Acinetobacter baumannii cstA Carbon starvation protein A

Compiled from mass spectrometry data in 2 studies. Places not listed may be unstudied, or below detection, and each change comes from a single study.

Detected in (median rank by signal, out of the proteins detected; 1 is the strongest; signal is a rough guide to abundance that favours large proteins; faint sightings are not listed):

cultured cells	#790 of 2300 (1 study)

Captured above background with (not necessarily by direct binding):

1x MIC photoaffinity probe with UV vs DMSO control without probe — Acinetobacter baumannii ATCC 17978 cultures, streptavidin pull-downs after photoaffinity labelling — 9.1x (n=4)
1x MIC photoaffinity probe with UV vs the same probe without UV — Acinetobacter baumannii ATCC 17978 cultures, streptavidin pull-downs after photoaffinity labelling — 7.4x (n=4)